== Atg4b Cysteine protease ATG4B, Rattus norvegicus ==

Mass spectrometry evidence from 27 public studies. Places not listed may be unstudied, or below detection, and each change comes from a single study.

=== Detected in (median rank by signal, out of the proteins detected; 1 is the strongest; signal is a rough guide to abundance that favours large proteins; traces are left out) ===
- cultured neuronal cells — no. 1900 of 6300 (1 study)
- primitive heart tube — no. 2800 of 7100 (1 study)
- PC12 cells — no. 2100 of 3700 (2 studies, 1700 to 2400)
- heart primordium — no. 2900 of 7200 (1 study)
- INS-1 832/13 cells — no. 2000 of 3200 (1 study)
- spermatids — no. 2400 of 4200 (1 study)
- neurointermediate lobe of pituitary — no. 3100 of 7400 (2 studies, 3000 to 3200)
- spermatocytes — no. 2400 of 4300 (1 study)
- INS-1E cells — no. 3800 of 10000 (1 study)
- kidney — no. 3300 of 7600 (2 studies, 2000 to 4700)
- kidney tubules — no. 3000 of 5900 (1 study)
- brain — no. 3100 of 6100 (2 studies, 1800 to 4400)
- hippocampus — no. 3600 of 8000 (3 studies, 2700 to 4600)
- NR8383 cells — no. 3100 of 6000 (1 study)
- spinal cord — no. 3300 of 6200 (3 studies, 1300 to 4600)
- heart — no. 2800 of 4600 (1 study)
- glomerulus — no. 3300 of 6200 (1 study)
- lateral septum — no. 2600 of 3800 (1 study)
- Sertoli cells — no. 2800 of 4400 (1 study)
- cerebellar white matter — no. 3000 of 4900 (1 study)
- testis — no. 3300 of 5600 (1 study)
- frontal cortex — no. 4000 of 6700 (1 study)
- bone marrow mesenchymal stromal cells — no. 4200 of 7300 (1 study)

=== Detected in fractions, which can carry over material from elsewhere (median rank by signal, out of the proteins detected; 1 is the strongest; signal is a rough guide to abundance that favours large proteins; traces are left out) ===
- INS-1E cells, cytoplasm — no. 1700 of 6800 (1 study)

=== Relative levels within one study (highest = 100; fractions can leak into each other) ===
- fractions of INS-1E cells: cytoplasm 100, whole 29, membranes 5, nucleus 3

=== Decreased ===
- angiotumoroids of primary rat breast tumor cells co-cultured with adipose-derived microvascular fragments in low-attachment culture vs spheroids of rat adipose-derived microvascular fragments grown in low-attachment culture | angiotumoroid (tumor cells plus microvascular fragments) vs microvascular fragment spheroid | 1.6x (n=4)

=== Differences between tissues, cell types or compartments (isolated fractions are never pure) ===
- Rattus norvegicus INS-1E cells | cytoplasm vs total lysate | 2.4x higher (n=3)
- Rattus norvegicus INS-1E cells | membrane fraction vs total lysate | 7x lower (n=3)
- Rattus norvegicus INS-1E cells | nucleus vs total lysate | 9.1x lower (n=3)